**Plasmodium falciparum PF3D7_1415300 (RNA-binding protein Nova-1, putative) [Q8ILU3]**

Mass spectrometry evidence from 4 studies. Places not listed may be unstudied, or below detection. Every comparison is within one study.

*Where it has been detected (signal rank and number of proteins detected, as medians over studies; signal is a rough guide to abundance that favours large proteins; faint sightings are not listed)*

- gametocytes [no. 740 of 4300 (1 study)]
- cultured cells [no. 740 of 3800 (2 studies, 720 to 750)]
- cultured cells (Plasmodium falciparum with Homo sapiens) [no. 780 of 2600 (1 study)]
- asexual blood stage (Plasmodium falciparum with Homo sapiens) [no. 1200 of 5900 (1 study)]